Title: PC P-37:4

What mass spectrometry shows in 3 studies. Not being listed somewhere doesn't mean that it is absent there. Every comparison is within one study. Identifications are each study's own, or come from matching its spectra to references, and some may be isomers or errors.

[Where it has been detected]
- blood plasma (Homo sapiens)  2 studies
- umbilical cord blood plasma (Homo sapiens)  1 study
- cord blood plasma (Homo sapiens)  1 study

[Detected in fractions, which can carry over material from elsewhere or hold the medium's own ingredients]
- frontal cortex, extracellular vesicles (Homo sapiens)  1 study